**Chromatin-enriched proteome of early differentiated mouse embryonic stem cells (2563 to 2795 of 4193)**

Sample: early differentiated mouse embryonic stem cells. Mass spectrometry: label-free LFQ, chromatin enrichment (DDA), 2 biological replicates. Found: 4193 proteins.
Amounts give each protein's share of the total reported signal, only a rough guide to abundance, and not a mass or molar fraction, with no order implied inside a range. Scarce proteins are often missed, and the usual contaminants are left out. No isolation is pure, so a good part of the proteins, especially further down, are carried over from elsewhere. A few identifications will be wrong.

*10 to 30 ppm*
gene,accession,protein,usual_location
Aak1,Q3UHJ0,AP2-associated protein kinase 1,cell membrane and membrane
Actr2,P61161,Actin-related protein 2,cytoplasm and cytoskeleton
Adamts15,P59384,A disintegrin and metalloproteinase with thrombospondin motifs 15,secreted and extracellular space
Adi1,Q99JT9,Acireductone dioxygenase,cytoplasm and nucleus
Aebp2,Q9Z248,Zinc finger protein AEBP2,nucleus
Afap1,Q80YS6,Actin filament-associated protein 1,cytoplasm and cytoskeleton
Aimp2,Q8R010,Aminoacyl tRNA synthase complex-interacting multifunctional protein 2,cytoplasm and cytosol
Ajuba,Q91XC0,LIM domain-containing protein ajuba,cytoplasm and cytoskeleton
Aldh7a1,Q9DBF1,Alpha-aminoadipic semialdehyde dehydrogenase,cytoplasm and cytosol
Amt,Q8CFA2,"Aminomethyltransferase, mitochondrial",mitochondrion
Anxa1,P10107,Annexin A1,nucleus and cytoplasm
Arhgef18,Q6P9R4,Rho guanine nucleotide exchange factor 18,cytoplasm and cytoskeleton
Ark2n,Q8BH50,Protein ARK2N,nucleus
Arl6ip4,Q9JM93,ADP-ribosylation factor-like protein 6-interacting protein 4,nucleus and nucleolus
Arpc4,P59999,Actin-related protein 2/3 complex subunit 4,cytoplasm and cytoskeleton
Asph,Q8BSY0,Aspartyl/asparaginyl beta-hydroxylase,endoplasmic reticulum and sarcoplasmic reticulum membrane
Ate1,Q9Z2A5,Arginyl-tRNA--protein transferase 1,nucleus and cytoplasm
Bag1,Q60739,BAG family molecular chaperone regulator 1,nucleus and cytoplasm
Banp,Q8VBU8,Protein BANP,nucleus and cytoplasm
Bcap31,Q61335,B-cell receptor-associated protein 31,endoplasmic reticulum
Bpnt1,Q9Z0S1,"3'(2'),5'-bisphosphate nucleotidase 1",
C1d,O35473,Nuclear nucleic acid-binding protein C1D,nucleus and cytoplasm
Cacul1,Q8R0X2,CDK2-associated and cullin domain-containing protein 1,
Cask,O70589,Peripheral plasma membrane protein CASK,nucleus and cytoplasm
Cbx8,Q9QXV1,Chromobox protein homolog 8,nucleus and chromosome
Ccdc102a,Q3TMW1,Coiled-coil domain-containing protein 102A,
Ccdc97,Q9DBT3,Coiled-coil domain-containing protein 97,nucleus
Ccna2,P51943,Cyclin-A2,nucleus and cytoplasm
Ccnl2,Q9JJA7,Cyclin-L2,nucleus and nucleoplasm
Cd2ap,Q9JLQ0,CD2-associated protein,cytoplasm and cytoskeleton
Cdc20,Q9JJ66,Cell division cycle protein 20 homolog,cytoplasm and cytoskeleton
Cdc34,Q8CFI2,Ubiquitin-conjugating enzyme E2 R1,cytoplasm and nucleus
Cdk8/Cdk19,Q8R3L8,Cyclin-dependent kinase 8,nucleus
Celf2,Q9Z0H4,CUGBP Elav-like family member 2,nucleus and cytoplasm
Chd9,Q8BYH8,Chromodomain-helicase-DNA-binding protein 9,cytoplasm and nucleus
Chrac1,Q9JKP8,Chromatin accessibility complex protein 1,nucleus
Clasrp,Q8CFC7,CLK4-associating serine/arginine rich protein,nucleus and nucleoplasm
Clk1,P22518,Dual specificity protein kinase CLK1,nucleus
Cobl,Q5NBX1,Protein cordon-bleu,cell membrane and cytoplasm
Cog4,Q8R1U1,Conserved oligomeric Golgi complex subunit 4,cytoplasm and cytosol
Cog5,Q8C0L8,Conserved oligomeric Golgi complex subunit 5,cytoplasm and cytosol
Col5a1,O88207,Collagen alpha-1(V) chain,secreted and extracellular space
Colec12,Q8K4Q8,Collectin-12,membrane
Coro1b,Q9WUM3,Coronin-1B,cytoplasm and cytoskeleton
Crlf3,Q9Z2L7,Cytokine receptor-like factor 3,cytoplasm
Cth,Q8VCN5,Cystathionine gamma-lyase,cytoplasm
Cyrib,Q921M7,CYFIP-related Rac1 interactor B,membrane and mitochondrion
Czib,Q8BHG2,CXXC motif containing zinc binding protein,
Dab2,P98078,Disabled homolog 2,cytoplasmic vesicle and clathrin-coated vesicle membrane
Ddx31,Q6NZQ2,ATP-dependent DNA helicase DDX31,nucleus and nucleolus
Ddx3y,Q62095,ATP-dependent RNA helicase DDX3Y,cytoplasm and nucleus
Dhx29,Q6PGC1,ATP-dependent RNA helicase DHX29,cytoplasm
Dnajb11,Q99KV1,DnaJ homolog subfamily B member 11,endoplasmic reticulum
Dnttip1,Q99LB0,Deoxynucleotidyltransferase terminal-interacting protein 1,nucleus
Dvl2,Q60838,Segment polarity protein dishevelled homolog DVL-2,cell membrane and cytoplasm
Eef1b,O70251,Elongation factor 1-beta,
Ehd1,Q9WVK4,EH domain-containing protein 1,recycling endosome membrane and early endosome membrane
Eif2b4,Q61749,Translation initiation factor eIF2B subunit delta,cytoplasm and cytosol
Emc2,Q9CRD2,ER membrane protein complex subunit 2,endoplasmic reticulum
Eml4,Q3UMY5,Echinoderm microtubule-associated protein-like 4,cytoplasm and cytoskeleton
Epc1,Q8C9X6,Enhancer of polycomb homolog 1,nucleus and cytoplasm
Eps15,P42567,Epidermal growth factor receptor substrate 15,cytoplasm and cell membrane
Erich1,E9PY43,Glutamate rich 1,
Erp44,Q9D1Q6,Endoplasmic reticulum resident protein 44,endoplasmic reticulum
Fads2,Q9Z0R9,Acyl-CoA 6-desaturase,endoplasmic reticulum
Faf2,Q3TDN2,FAS-associated factor 2,cytoplasm and lipid droplet
FAM120A,Q6A0A9,Constitutive coactivator of PPAR-gamma-like protein 1,cytoplasm and cell membrane
Fblim1,Q71FD7,Filamin-binding LIM protein 1,cell junction and focal adhesion
Fbln1,Q08879,Fibulin-1,secreted and extracellular space
Fbxo28,Q8BIG4,F-box only protein 28,chromosome and centromere
Fkbp10,Q61576,Peptidyl-prolyl cis-trans isomerase FKBP10,endoplasmic reticulum
Foxc2,Q61850,Forkhead box protein C2,nucleus
Foxp4,Q9DBY0,Forkhead box protein P4,nucleus
Gdi1,P50396,Rab GDP dissociation inhibitor alpha,cytoplasm and Golgi
Gm17067,E9Q6S4,Predicted gene 17067,
Gpatch1,Q9DBM1,G patch domain-containing protein 1,
Gpatch11,Q3UFS4,G patch domain-containing protein 11,chromosome and centromere
Gpx1,P11352,Glutathione peroxidase 1,cytoplasm and mitochondrion
Gtf2h1,Q9DBA9,General transcription factor IIH subunit 1,nucleus
Gtf2ird1,Q9JI57,General transcription factor II-I repeat domain-containing protein 1,nucleus
H1-6,Q07133,Histone H1t,nucleus and chromosome
Hadha,Q8BMS1,"Trifunctional enzyme subunit alpha, mitochondrial",mitochondrion
Hars1,Q61035,"Histidine--tRNA ligase, cytoplasmic",cytoplasm
Hectd1,Q69ZR2,E3 ubiquitin-protein ligase HECTD1,
Hoxc6,P10629,Homeobox protein Hox-C6,nucleus
Hspa2,P17156,Heat shock-related 70 kDa protein 2,cytoplasm and cytoskeleton
Idi1,P58044,Isopentenyl-diphosphate Delta-isomerase 1,peroxisome
Igf2bp2,Q5SF07,Insulin-like growth factor 2 mRNA-binding protein 2,nucleus and cytoplasm
Ing2,Q9ESK4,Inhibitor of growth protein 2,nucleus
Inppl1,Q6P549,"Phosphatidylinositol 3,4,5-trisphosphate 5-phosphatase 2",cytoplasm and cytosol
Iqgap3,F8VQ29,IQ motif containing GTPase activating protein 3,
Jmjd6,Q9ERI5,Bifunctional arginine demethylase and lysyl-hydroxylase JMJD6,nucleus and nucleoplasm
Kat14,Q8CID0,Cysteine-rich protein 2-binding protein,nucleus and cytoplasm
Kat6a,Q8BZ21,Histone acetyltransferase KAT6A,nucleus and nucleolus
Lire1,P11260,LINE-1 retrotransposable element ORF1 protein,nucleus and nucleolus
Lman2,Q9DBH5,Vesicular integral-membrane protein VIP36,Golgi
Lrrc41,Q8K1C9,Leucine-rich repeat-containing protein 41,
Lrrfip2,Q91WK0,Leucine-rich repeat flightless-interacting protein 2,
Lsm8,Q6ZWM4,U6 snRNA-associated Sm-like protein LSm8,nucleus
Map2k7,Q8CE90,Dual specificity mitogen-activated protein kinase kinase 7,nucleus and cytoplasm
Map4k5,Q8BPM2,Mitogen-activated protein kinase kinase kinase kinase 5,cytoplasm
Mbd2,Q9Z2E1,Methyl-CpG-binding domain protein 2,nucleus and chromosome
Med18,Q9CZ82,Mediator of RNA polymerase II transcription subunit 18,nucleus
Med26,Q7TN02,Mediator of RNA polymerase II transcription subunit 26,nucleus
Med30,Q9CQI9,Mediator of RNA polymerase II transcription subunit 30,nucleus
Med4,Q9CQA5,Mediator of RNA polymerase II transcription subunit 4,nucleus
Mef2d,Q63943,Myocyte-specific enhancer factor 2D,nucleus
Mettl14,Q3UIK4,N(6)-adenosine-methyltransferase non-catalytic subunit METTL14,nucleus
Mia2,Q91ZV0,Melanoma inhibitory activity protein 2,endoplasmic reticulum
Mnd1,Q8K396,Meiotic nuclear division protein 1 homolog,nucleus
Mon2,Q80TL7,Protein MON2 homolog,early endosome membrane
Msantd2,Q6NZR2,Myb/SANT-like DNA-binding domain-containing protein 2,
Naa50,Q6PGB6,N-alpha-acetyltransferase 50,cytoplasm and nucleus
Naca,Q60817,Nascent polypeptide-associated complex subunit alpha,cytoplasm and nucleus
Naf1,Q3UMQ8,H/ACA ribonucleoprotein complex non-core subunit NAF1,cytoplasm and nucleus
Nanp,Q9CPT3,N-acylneuraminate-9-phosphatase,
Napg,Q9CWZ7,Gamma-soluble NSF attachment protein,membrane and Golgi
Natd1,Q9DBW3,Protein NATD1,
Nek7,Q9ES74,Serine/threonine-protein kinase Nek7,nucleus and cytoplasm
Nmnat1,Q9EPA7,Nicotinamide/nicotinic acid mononucleotide adenylyltransferase 1,nucleus and cytoplasm
Nmt1,O70310,Glycylpeptide N-tetradecanoyltransferase 1,cytoplasm and cytosol
Nr0b1,Q61066,Nuclear receptor subfamily 0 group B member 1,nucleus and cytoplasm
Nudt4/Nudt11/Nudt10,Q8R2U6,Diphosphoinositol polyphosphate phosphohydrolase 2,cytoplasm
Ogfr,Q99PG2,Opioid growth factor receptor,cytoplasm and nucleus
Otud4,B2RRE7,OTU domain-containing protein 4,cytoplasm and nucleus
P4ha1,Q60715,Prolyl 4-hydroxylase subunit alpha-1,endoplasmic reticulum
Pak4,Q8BTW9,Serine/threonine-protein kinase PAK 4,cytoplasm
Pard3,Q99NH2,Partitioning defective 3 homolog,cytoplasm and endomembrane system
Parvb,Q9ES46,Beta-parvin,cell junction and focal adhesion
Pbdc1,Q9D0B6,Protein PBDC1,
Pbk,Q9JJ78,Lymphokine-activated killer T-cell-originated protein kinase,
Pbx1,P41778,Pre-B-cell leukemia transcription factor 1,nucleus
Pcgf2,P23798,Polycomb group RING finger protein 2,nucleus
Pcmt1,P23506,Protein-L-isoaspartate(D-aspartate) O-methyltransferase,cytoplasm and cytosol
Pdcl3,Q8BVF2,Phosducin-like protein 3,cytoplasm and perinuclear region
Pelo,Q80X73,Protein pelota homolog,cytoplasm
Pfdn1,Q9CWM4,Prefoldin subunit 1,
Pfkm,P47857,"ATP-dependent 6-phosphofructokinase, muscle type",cytoplasm and cell projection
Pgm1,Q9D0F9,Phosphoglucomutase-1,cytoplasm
Pgm3,Q9CYR6,Phosphoacetylglucosamine mutase,
Pi4ka,E9Q3L2,Phosphatidylinositol 4-kinase alpha,cytoplasm and cell membrane
Pias1,O88907,E3 SUMO-protein ligase PIAS1,nucleus and pml body
Pik3r4,Q8VD65,Phosphoinositide 3-kinase regulatory subunit 4,late endosome and cytoplasmic vesicle
Plpbp,Q9Z2Y8,Pyridoxal phosphate homeostasis protein,
Pmm1,O35621,Phosphomannomutase 1,cytoplasm
Polr3a,B2RXC6,DNA-directed RNA polymerase,
Polr3d,Q91WD1,DNA-directed RNA polymerase III subunit RPC4,nucleus
Polr3e,Q9CZT4,DNA-directed RNA polymerase III subunit RPC5,nucleus
Ppm1b,P36993,Protein phosphatase 1B,cytoplasm and cytosol
Ppp1r12c,Q3UMT1,Protein phosphatase 1 regulatory subunit 12C,cytoplasm and cytoskeleton
Ppp1r9b,Q6R891,Neurabin-2,cytoplasm and cytoskeleton
Prkaa1,Q5EG47,5'-AMP-activated protein kinase catalytic subunit alpha-1,cytoplasm and nucleus
Prkar1a,Q9DBC7,cAMP-dependent protein kinase type I-alpha regulatory subunit,cell membrane
Prmt7,Q922X9,Protein arginine N-methyltransferase 7,cytoplasm and cytosol
Ptk2,P34152,Focal adhesion kinase 1,cell junction and focal adhesion
Rab14,Q91V41,Ras-related protein Rab-14,recycling endosome and early endosome membrane
Rab2a,P53994,Ras-related protein Rab-2A,endoplasmic reticulum and melanosome
Rab3gap2,Q8BMG7,Rab3 GTPase-activating protein non-catalytic subunit,cytoplasm and endoplasmic reticulum
Rab8a,P55258,Ras-related protein Rab-8A,cell membrane and Golgi
Ranbp10,Q6VN19,Ran-binding protein 10,cytoplasm and nucleus
Rcn1,Q05186,Reticulocalbin-1,endoplasmic reticulum
Recql,Q9Z129,ATP-dependent DNA helicase Q1,nucleus
Recql5,Q8VID5,ATP-dependent DNA helicase Q5,nucleus and nucleoplasm
Rnf169,E9Q7F2,E3 ubiquitin-protein ligase RNF169,chromosome and nucleus
Rpl22l1,Q9D7S7,Ribosomal protein eL22-like 1,
Rpp38,Q80UU2,Ribonuclease P protein subunit p38,nucleus and nucleolus
Rps19,Q9CZX8,Small ribosomal subunit protein eS19,cytoplasm and nucleus
Rps6ka3,P18654,Ribosomal protein S6 kinase alpha-3,nucleus and cytoplasm
Rps6ka5,Q8C050,Ribosomal protein S6 kinase alpha-5,nucleus
Rps6kb1,Q8BSK8,Ribosomal protein S6 kinase beta-1,cytoplasm and synapse
Rsl24d1,Q99L28,Probable ribosome biogenesis protein RLP24,nucleus and nucleolus
S100a11,P50543,Protein S100-A11,cytoplasm and nucleus
Sec23ip,Q6NZC7,SEC23-interacting protein,cytoplasmic vesicle and copii-coated vesicle membrane
Senp6,Q6P7W0,Sentrin-specific protease 6,nucleus
Setd5,Q5XJV7,Histone-lysine N-methyltransferase SETD5,nucleus and chromosome
Sfmbt2,Q5DTW2,Scm-like with four MBT domains protein 2,nucleus
Shc1,P98083,SHC-transforming protein 1,cytoplasm and cell junction
Slk,O54988,STE20-like serine/threonine-protein kinase,cytoplasm
Smc1b,Q920F6,Structural maintenance of chromosomes protein 1B,nucleus and chromosome
Snapc4,Q8BP86,snRNA-activating protein complex subunit 4,nucleus
Snf8,Q9CZ28,Vacuolar-sorting protein SNF8,cytoplasm and endosome membrane
Snx27,Q3UHD6,Sorting nexin-27,early endosome membrane and cytoplasm
Snx5,Q9D8U8,Sorting nexin-5,endosome and early endosome
Specc1l,Q2KN98,Cytospin-A,cytoplasm and cytoskeleton
Stam2,O88811,Signal transducing adapter molecule 2,cytoplasm and early endosome membrane
Strn4,P58404,Striatin-4,cytoplasm and membrane
Stt3b,Q3TDQ1,Dolichyl-diphosphooligosaccharide--protein glycosyltransferase subunit STT3B,endoplasmic reticulum
Stxbp2,Q64324,Syntaxin-binding protein 2,
Suclg2,Q9Z2I8,"Succinate--CoA ligase [GDP-forming] subunit beta, mitochondrial",mitochondrion
Sumo3,Q9Z172,Small ubiquitin-related modifier 3,cytoplasm and nucleus
Swap70,Q6A028,Switch-associated protein 70,cytoplasm and cell membrane
Taf1b,P97358,TATA box-binding protein-associated factor RNA polymerase I subunit B,nucleus and nucleolus
Taf1c,Q6PDZ2,TATA box-binding protein-associated factor RNA polymerase I subunit C,nucleus and nucleolus
Taf3,Q5HZG4,Transcription initiation factor TFIID subunit 3,nucleus
Tbl2,Q9R099,Transducin beta-like protein 2,
Tfap4,Q9JIZ5,Activator protein 4,
Tgif1,P70284,Homeobox protein TGIF1,nucleus
Thap11,Q9JJD0,THAP domain-containing protein 11,nucleus and cytoplasm
Tmem265,E9Q8G3,Transmembrane protein 265,
Tmod3,Q9JHJ0,Tropomodulin-3,cytoplasm and cytoskeleton
Top3b,Q9Z321,DNA topoisomerase 3-beta-1,
Triml2,E9PW10,Tripartite motif family-like 2,
Trip10,Q8CJ53,Cdc42-interacting protein 4,cytoplasm and cytoskeleton
Trip13,Q3UA06,Pachytene checkpoint protein 2 homolog,
Trub1,Q8C0D0,Pseudouridylate synthase TRUB1,nucleus and cytoplasm
Ttc14,Q9CSP9,Tetratricopeptide repeat protein 14,
Ttk,P35761,Dual specificity protein kinase TTK,
Tubg1/Tubg2,P83887,Tubulin gamma-1 chain,cytoplasm and cytoskeleton
Tubgcp2,Q921G8,Gamma-tubulin complex component 2,cytoplasm and cytoskeleton
Tubgcp3,P58854,Gamma-tubulin complex component 3,cytoplasm and cytoskeleton
Tut4,B2RX14,Terminal uridylyltransferase 4,nucleus and cytoplasm
Ubqln2,Q9QZM0,Ubiquilin-2,cytoplasm and nucleus
Upf2,A2AT37,Regulator of nonsense transcripts 2,cytoplasm and perinuclear region
Uqcrc2,Q9DB77,"Cytochrome b-c1 complex subunit 2, mitochondrial",mitochondrion
Usf2,Q64705,Upstream stimulatory factor 2,nucleus
Usp24,B1AY13,Ubiquitin carboxyl-terminal hydrolase 24,
Vps72,Q62481,Vacuolar protein sorting-associated protein 72 homolog,nucleus
Wbp2,P97765,WW domain-binding protein 2,cytoplasm and nucleus
Wdr26,Q8C6G8,WD repeat-containing protein 26,cytoplasm and nucleus
Wdr77,Q99J09,Methylosome protein WDR77,nucleus and cytoplasm
Xpo6,Q924Z6,Exportin-6,nucleus and cytoplasm
Xrn1,P97789,5'-3' exoribonuclease 1,cytoplasm
Ythdf1,P59326,YTH domain-containing family protein 1,cytoplasm and p-body
Zbtb21,E9Q3R9,Zinc finger and BTB domain containing 21,
Zcchc7,B1AX39,Zinc finger CCHC domain-containing protein 7,nucleus and nucleolus
Zfp266,E9Q2S7,Zinc finger protein 266,
Zfp41,Q02526,Zinc finger protein 41,nucleus
Zfp97,E9PZP6,Zinc finger protein 97,
Zkscan3,Q91VW9,Zinc finger protein with KRAB and SCAN domains 3,nucleus and cytoplasm
Zmiz2,Q8CIE2,Zinc finger MIZ domain-containing protein 2,nucleus
Znf24,Q91VN1,Zinc finger protein 24,nucleus
Znf865,Q3U3I9,Zinc finger protein 865,nucleus
Znhit3,Q9CQK1,Zinc finger HIT domain-containing protein 3,cytoplasm and nucleus